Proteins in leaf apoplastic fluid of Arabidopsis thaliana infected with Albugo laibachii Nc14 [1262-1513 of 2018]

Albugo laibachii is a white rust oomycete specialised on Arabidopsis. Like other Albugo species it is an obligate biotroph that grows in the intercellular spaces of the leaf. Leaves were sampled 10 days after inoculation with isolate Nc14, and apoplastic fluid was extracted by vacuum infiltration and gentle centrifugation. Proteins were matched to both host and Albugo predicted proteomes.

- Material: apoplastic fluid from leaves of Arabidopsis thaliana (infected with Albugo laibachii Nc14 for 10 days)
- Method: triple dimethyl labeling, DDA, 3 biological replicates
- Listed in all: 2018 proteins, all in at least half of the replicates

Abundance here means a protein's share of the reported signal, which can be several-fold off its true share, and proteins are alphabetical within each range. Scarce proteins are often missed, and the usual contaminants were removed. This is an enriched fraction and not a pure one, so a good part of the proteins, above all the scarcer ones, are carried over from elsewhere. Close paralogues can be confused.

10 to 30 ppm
4-coumarate--CoA ligase-like 7 (4CLL7): known location: peroxisome; Acetate/butyrate--CoA ligase AAE7, peroxisomal (AAE7): known location: peroxisome; Acetyl-CoA acetyltransferase 2 (ACCT2): known location: cytoplasm and peroxisome; 1-aminocyclopropane-1-carboxylate oxidase 4 (ACO4); Acyl carrier protein 3, chloroplastic (ACP3/ACP2): known location: plastid and chloroplast; Alanine--glyoxylate aminotransferase 2 homolog 1, mitochondrial (AGT2): known location: mitochondrion; ATPase 11, plasma membrane-type (AHA11/AHA4): known location: membrane; Anaerobic nitrite reductase AHB2 (AHB2): known location: cytoplasm and nucleus; AIG2-like protein D (AIG2LD); Aluminum induced protein with YGL and LRDR motifs (AILP1); Subtilisin-like protease SBT5.3 (AIR3): known location: secreted and cell wall; Aminoaldehyde dehydrogenase ALDH10A9, peroxisomal (ALDH10A9): known location: peroxisome; mitogenact (AlNc14C370G11092) from Albugo laibachii; THO complex subunit 4C (ALY3): known location: nucleus and nucleoplasm; Aspartic proteinase A1 (APA1): known location: vacuole; ADP-ribosylation factor 2-A (ARF2-A/ARF1/ARF2-B): known location: Golgi; Aspartate aminotransferase, cytoplasmic isozyme 1 (ASP2): known location: cytoplasm; At1g04040/F21M11_2 (At1g04040); Eukaryotic aspartyl protease family protein (At1g05840); Glucan endo-1,3-beta-glucosidase 1 (At1g11820): known location: cell membrane; Germin-like protein subfamily T member 2 (At1g18980): known location: secreted and extracellular space; Calcium-binding EF hand family protein (At1g20760); Thioredoxin superfamily protein (At1g21350); GDSL esterase/lipase At1g28660 (At1g28660): known location: secreted; Glycine--tRNA ligase, mitochondrial 1 (At1g29880): known location: mitochondrion and cytoplasm; Elongation factor 1-delta 1 (At1g30230/At2g18110); Lectin-like protein At1g53080 (At1g53080): known location: secreted and extracellular space; Glucan endo-1,3-beta-glucosidase 3 (At2g01630): known location: cell membrane; GDSL esterase/lipase At2g04570 (At2g04570): known location: secreted; Damage-control phosphatase At2g17340 (At2g17340).
NAD(P)-linked oxidoreductase superfamily protein (At2g21250); Alpha/beta-Hydrolases superfamily protein (At2g24280); [Acyl-carrier-protein] S-malonyltransferase (At2g30200); Haloacid dehalogenase-like hydrolase domain-containing protein At2g33255 (At2g33255); Eukaryotic aspartyl protease family protein (At2g39710); Probable inactive receptor kinase At3g02880 (At3g02880): known location: membrane; At3g05625 (At3g05625); Probable pectate lyase 8 (At3g07010); Ribosomal protein S5/Elongation factor G/III/V family protein (At3g12915); Dihydrolipoyllysine-residue acetyltransferase component 2 of pyruvate dehydrogenase complex, mitochondrial (At3g13930): known location: mitochondrion; Malate dehydrogenase 2, mitochondrial (At3g15020): known location: mitochondrion; Malate dehydrogenase, chloroplastic (At3g47520): known location: plastid and chloroplast; BTB/POZ domain-containing protein At3g50840 (At3g50840); Pyruvate kinase (At3g52990); AT3g56060/F18O21_20 (At3g56060); DUF1499 family protein (At3g60810); Proline--tRNA ligase, cytoplasmic (At3g62120): known location: cytoplasm and cytosol; Polyketide cyclase / dehydrase and lipid transport protein (At4g01883); Glucan endo-1,3-beta-glucosidase 12 (At4g29360): known location: secreted and cell wall; FGGY family of carbohydrate kinase (At4g30310); Coatomer subunit gamma (At4g34450): known location: cytoplasm and Golgi; Probable amidase At4g34880 (At4g34880); At4g35360/F23E12_80 (At4g35360); Acetamidase/Formamidase family protein (At4g37560); Calcium-binding EF-hand family protein (At4g38810); Succinate--CoA ligase [ADP-forming] subunit alpha-1, mitochondrial (At5g08300/At5g23250): known location: mitochondrion; At5g11330 (At5g11330); Coiled-coil protein (At5g11500); 2-alkenal reductase [NAD(P)(+)] (At5g17000); At5g19860 (At5g19860).
Alpha/beta-Hydrolases superfamily protein (At5g20060); Serine--tRNA ligase, cytoplasmic (At5g27470): known location: cytoplasm and cytosol; Putative 4-hydroxy-4-methyl-2-oxoglutarate aldolase 3 (At5g56260); Probable LRR receptor-like serine/threonine-protein kinase At5g59680 (At5g59680): known location: membrane; Maf-like protein (At5g66550); Protein kinase superfamily protein (ATMRK1); Copper transport protein ATX1 (ATX1): known location: cytoplasm and cytosol; Beta-glucosidase 16 (BGLU16); Probable inactive beta-glucosidase 25 (BGLU25); Beta-glucosidase 46 (BGLU46); Protein BOLA4, chloroplastic/mitochondrial (BOLA4): known location: plastid and chloroplast; Cytochrome b5 isoform A (CB5-A): known location: plastid and chloroplast; unnamed protein product (CCI10176.1) from Albugo laibachii; unnamed protein product (CCI10406.1) from Albugo laibachii; unnamed protein product (CCI11650.1) from Albugo laibachii; unnamed protein product (CCI39899.1) from Albugo laibachii; unnamed protein product (CCI40136.1) from Albugo laibachii; unnamed protein product (CCI40249.1) from Albugo laibachii; unnamed protein product (CCI41416.1) from Albugo laibachii; unnamed protein product (CCI41421.1) from Albugo laibachii; unnamed protein product (CCI41464.1) from Albugo laibachii; unnamed protein product (CCI41651.1) from Albugo laibachii; unnamed protein product (CCI41701.1) from Albugo laibachii; unnamed protein product (CCI42115.1) from Albugo laibachii; unnamed protein product (CCI42617.1) from Albugo laibachii; unnamed protein product (CCI42622.1) from Albugo laibachii; unnamed protein product (CCI44162.1) from Albugo laibachii; unnamed protein product (CCI44403.1) from Albugo laibachii; unnamed protein product (CCI44586.1) from Albugo laibachii; unnamed protein product (CCI44630.1) from Albugo laibachii.
unnamed protein product (CCI44680.1) from Albugo laibachii; unnamed protein product (CCI45607.1) from Albugo laibachii; unnamed protein product (CCI46001.1) from Albugo laibachii; unnamed protein product (CCI46006.1) from Albugo laibachii; unnamed protein product (CCI46313.1) from Albugo laibachii; unnamed protein product (CCI46577.1) from Albugo laibachii; unnamed protein product (CCI46958.1) from Albugo laibachii; unnamed protein product (CCI48172.1) from Albugo laibachii; unnamed protein product (CCI48761.1) from Albugo laibachii; unnamed protein product (CCI48896.1) from Albugo laibachii; unnamed protein product (CCI48939.1) from Albugo laibachii; unnamed protein product (CCI49057.1) from Albugo laibachii; unnamed protein product (CCI49653.1) from Albugo laibachii; unnamed protein product (CCI49767.1) from Albugo laibachii; unnamed protein product (CCI49997.1) from Albugo laibachii; Cell division control protein 48 homolog A (CDC48A/CDC48E/CDC48D): known location: nucleus and cytoplasm; Probable chalcone--flavanone isomerase 3 (CHI3); Probable calcium-binding protein CML14 (CML14); RNA-binding protein CP31B, chloroplastic (CP31B): known location: plastid and chloroplast; Cysteine-rich receptor-like protein kinase 14 (CRK14): known location: membrane; Peptidyl-prolyl cis-trans isomerase CYP28, chloroplastic (CYP28): known location: plastid and chloroplast; Cysteine proteinase inhibitor 3 (CYS3): known location: secreted; D-2-hydroxyglutarate dehydrogenase, mitochondrial (D2HGDH): known location: mitochondrion; Protein DJ-1 homolog A (DJ1A): known location: cytoplasm and cytosol; Protein DJ-1 homolog D (DJ1D); 4-alpha-glucanotransferase DPE1, chloroplastic/amyloplastic (DPE1): known location: plastid and chloroplast; 4-alpha-glucanotransferase DPE2 (DPE2): known location: cytoplasm and cytosol; Deoxyuridine 5'-triphosphate nucleotidohydrolase (DUT); 1-deoxy-D-xylulose 5-phosphate reductoisomerase, chloroplastic (DXR): known location: plastid and chloroplast; Enoyl-CoA hydratase 2, peroxisomal (ECH2): known location: peroxisome.
Probable enoyl-CoA hydratase 1, peroxisomal (ECHIA): known location: peroxisome; Bifunctional 3-dehydroquinate dehydratase/shikimate dehydrogenase, chloroplastic (EMB3004): known location: plastid and chloroplast; Protein EARLY-RESPONSIVE TO DEHYDRATION 7, chloroplastic (ERD7): known location: plastid and chloroplast; Ricin B-like lectin EULS3 (EULS3): known location: nucleus and cytoplasm; Protein EXORDIUM (EXO): known location: secreted and extracellular space; Acid phosphatase-like protein (F13M23.290); Alpha/beta-Hydrolases superfamily protein (F1P2.140); F26K24.7 protein (F26K24.7); Glucose-6-phosphate 1-epimerase (F9D16.200); Ribulose-phosphate 3-epimerase (F9N12.9); Ferritin-4, chloroplastic (FER4): known location: plastid and chloroplast; Alpha-L-fucosidase 3 (FXG1): known location: secreted and extracellular space; Thioredoxin M3, chloroplastic (GAT1): known location: plastid and chloroplast; Gamma-glutamyl peptidase 1 (GGP1): known location: cytoplasm and cytosol; Inactive GDSL esterase/lipase-like protein 23 (GLL23): known location: endoplasmic reticulum; GCN5-related N-acetyltransferase 8 (GNAT8): known location: cytoplasm and nucleus; Glutathione S-transferase L2, chloroplastic (GSTL2): known location: plastid and chloroplast; 2-hydroxyacyl-CoA lyase (HACL); Photosystem II stability/assembly factor HCF136, chloroplastic (HCF136): known location: plastid and chloroplast; Homogentisate 1,2-dioxygenase (HGO); 4-hydroxyphenylpyruvate dioxygenase (HPD): known location: cytoplasm; Heat shock 70 kDa protein 9, mitochondrial (HSP70-9): known location: mitochondrion and cytoplasm; Pyruvate dehydrogenase E1 component subunit alpha-2, mitochondrial (IAR4): known location: mitochondrion; Aromatic aminotransferase ISS1 (ISS1): known location: cytoplasm; Chlorophyll a-b binding protein 4, chloroplastic (LHCA4): known location: plastid and chloroplast; Chlorophyll a-b binding protein 3, chloroplastic (LHCB3): known location: plastid and chloroplast; Chlorophyll a-b binding protein CP29.2, chloroplastic (LHCB4.2): known location: plastid and chloroplast; Triacylglycerol lipase 2 (LIP2): known location: secreted; Leucine-rich repeat protein 1 (LRR1); Dihydrolipoyllysine-residue acetyltransferase component 4 of pyruvate dehydrogenase complex, chloroplastic (LTA2): known location: plastid and chloroplast.
Non-specific lipid-transfer protein 6 (LTP6); LysM domain-containing GPI-anchored protein 3 (LYM3): known location: cell membrane; Methionine aminopeptidase 1A (MAP1A): known location: cytoplasm; pFDCC methylesterase MES16 (MES16): known location: cytoplasm; S-adenosylmethionine synthase 3 (METK3): known location: cytoplasm; Peroxisomal fatty acid beta-oxidation multifunctional protein MFP2 (MFP2): known location: glyoxysome and peroxisome; MLP-like protein 28 (MLP28); AT5g05480/MOP10_2 (MOP10.2); Mitogen-activated protein kinase 6 (MPK6): known location: cytoplasm and nucleus; Probable mitochondrial-processing peptidase subunit beta, mitochondrial (MPPbeta): known location: mitochondrion; Methylenetetrahydrofolate reductase (NADH) 2 (MTHFR2); Aspartic proteinase NANA, chloroplast (NANA): known location: plastid and chloroplast; Sodium/calcium exchanger NCL (NCL): known location: cell membrane and vacuole; Nitrilase 2 (NIT2): known location: cell membrane; Phosphoethanolamine N-methyltransferase 2 (NMT2): known location: cytoplasm; NADPH:quinone oxidoreductase (NQR): known location: cell membrane; NAP1-related protein 1 (NRP1): known location: cytoplasm and nucleus; Thioredoxin reductase 1, mitochondrial (NTR1): known location: cytoplasm and mitochondrion; Nudix hydrolase 1 (NUDT1): known location: cytoplasm; Nudix hydrolase 14, chloroplastic (NUDT14): known location: plastid and chloroplast; Serine--tRNA ligase, chloroplastic/mitochondrial (OVA7): known location: plastid and chloroplast; NADP-dependent alkenal double bond reductase P2 (P2); Polyadenylate-binding protein 4 (PAB4): known location: cytoplasm and nucleus; Pectin acetylesterase 6 (PAE6): known location: secreted and cell wall; Peptide deformylase 1B, chloroplastic/mitochondrial (PDF1B): known location: plastid and chloroplast; Pyridoxal 5'-phosphate synthase subunit PDX1.3 (PDX13): known location: cytoplasm and cell membrane; Peroxidase 38 (PER38): known location: secreted and vacuole; D-3-phosphoglycerate dehydrogenase 1, chloroplastic (PGDH1): known location: plastid and chloroplast; Protein POST-ILLUMINATION CHLOROPHYLL FLUORESCENCE INCREASE, chloroplastic (PIFI): known location: plastid and chloroplast; Probable aquaporin PIP1-5 (PIP1-5): known location: cell membrane.
Aquaporin PIP2-7 (PIP2-7): known location: cell membrane; Plastidial pyruvate kinase 1, chloroplastic (PKP1): known location: plastid and chloroplast; Pectinesterase/pectinesterase inhibitor 18 (PME18): known location: secreted and cell wall; Probable pectinesterase/pectinesterase inhibitor 35 (PME35): known location: secreted and cell wall; Probable pectinesterase 8 (PME8): known location: secreted and cell wall; Pectinesterase inhibitor 12 (PMEI12): known location: secreted and extracellular space; Soluble inorganic pyrophosphatase 1 (PPA1/PPA5): known location: cytoplasm; PsbP domain-containing protein 5, chloroplastic (PPD5): known location: plastid and chloroplast; Small ribosomal subunit protein RACK1z (RACK1A): known location: cytoplasm and nucleus; Ubiquitin receptor RAD23c (RAD23C): known location: nucleus and cytoplasm; Ran-binding protein 1 homolog a (RANBP1A): known location: nucleus and nuclear pore complex; Polyadenylate-binding protein RBP45C (RBP45C): known location: nucleus; Large ribosomal subunit protein uL16z (RPL10A/RPL10B): known location: cytoplasm and nucleus; Large ribosomal subunit protein uL22z (RPL17A); Large ribosomal subunit protein eL19x (RPL19A/RPL19C); Large ribosomal subunit protein uL14x/uL14z/uL14y (RPL23A); Large ribosomal subunit protein uL23y (RPL23AB/RPL23AA); Large ribosomal subunit protein uL24c (RPL24): known location: plastid and chloroplast; Large ribosomal subunit protein eL28z (RPL28A/RPL28C): known location: cytoplasm and nucleus; Large ribosomal subunit protein eL34y (RPL34B); Large ribosomal subunit protein uL29z (RPL35A); Large ribosomal subunit protein eL36x (RPL36C); 26S proteasome non-ATPase regulatory subunit 2 homolog A (RPN1A): known location: nucleus and cytoplasm; Small ribosomal subunit protein eS10y (RPS10B): known location: cytoplasm; Small ribosomal subunit protein uS15y (RPS13B/RPS13A); Small ribosomal subunit protein uS19u (RPS15A): known location: cytoplasm; Small ribosomal subunit protein uS8z/uS8w (RPS15AA/RPS15AC): known location: cytoplasm; Small ribosomal subunit protein eS17x (RPS17C/RPS17B/RPS17D/…); Small ribosomal subunit protein eS24z (RPS24A); Small ribosomal subunit protein eS25w (RPS25E/RPS25A).
Small COPII coat GTPase SAR1B (SAR1B/SAR1A): known location: endoplasmic reticulum and Golgi; 1,4-alpha-glucan-branching enzyme 2-1, chloroplastic/amyloplastic (SBE2.1): known location: plastid and chloroplast; Spermidine synthase 1 (SPDSYN1); Thiosulfate/3-mercaptopyruvate sulfurtransferase 1, mitochondrial (STR1): known location: mitochondrion; At1g56580/F25P12_18 (SVB); Syntaxin-22 (SYP22/SYP23): known location: prevacuolar compartment membrane and vacuole; Synaptotagmin-1 (SYT1): known location: cell membrane and endosome membrane; At4g34930 (T11I11.170); Glucan endo-1,3-beta-D-glucosidase (T11I18.12); Eukaryotic aspartyl protease family protein (T7O23.17); Tyrosine aminotransferase (TAT); Threonine--tRNA ligase, mitochondrial 1 (THRRS): known location: mitochondrion and cytoplasm; Translocase of chloroplast 159, chloroplastic (TOC159): known location: plastid and chloroplast; Serine/threonine-protein kinase TOR (TOR): known location: cytoplasm and nucleus; Protein TOPLESS (TPL): known location: nucleus; Topless-related protein 4 (TPR4/TPR1): known location: nucleus; Tubulin alpha-3 chain (TUBA3/TUBA5): known location: cytoplasm and cytoskeleton; Tubulin beta-5 chain (TUBB5): known location: cytoplasm and cytoskeleton; Ubiquitin-activating enzyme E1 1 (UBA1); Ubiquitin C-terminal hydrolase 13 (UBP13); (S)-ureidoglycine aminohydrolase (UGLYAH): known location: endoplasmic reticulum; Urease (URE); Vesicle-associated membrane protein 711 (VAMP711): known location: vacuole and prevacuolar compartment membrane; Vesicle-associated membrane protein 713 (VAMP713): known location: vacuole and prevacuolar compartment membrane; Mitochondrial outer membrane protein porin 1 (VDAC1): known location: mitochondrion; Xylose isomerase (XYLA).

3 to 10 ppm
RNA-binding (RRM/RBD/RNP motifs) family protein (At1g01080); phosphoglucomutase (alpha-D-glucose-1,6-bisphosphate-dependent) (At1g70820); Chaperonin CPN60-like 1, mitochondrial (At2g33210): known location: mitochondrion; NADPH-dependent aldehyde reductase-like protein, chloroplastic (At3g03980): known location: plastid and chloroplast; unnamed protein product (CCI10212.1) from Albugo laibachii; unnamed protein product (CCI42678.1) from Albugo laibachii; unnamed protein product (CCI44608.1) from Albugo laibachii; Probable cytosolic oligopeptidase A (CYOP): known location: cytoplasm and cytosol; Methionine aminopeptidase 1B, chloroplastic (MAP1B): known location: plastid and chloroplast; HAD superfamily, subfamily IIIB acid phosphatase (MRH10.13); Phototropin-2 (PHOT2): known location: cell membrane; Dihydropyrimidine dehydrogenase (NADP(+)), chloroplastic (PYD1): known location: plastid and chloroplast; Small ribosomal subunit protein eS7x (RPS7C); 26S proteasome regulatory subunit 4 homolog A (RPT2A/RPT2B): known location: cytoplasm and p-body; Triose phosphate/phosphate translocator TPT, chloroplastic (TPT): known location: plastid and chloroplast; U2 small nuclear ribonucleoprotein A' (U2A'): known location: nucleus.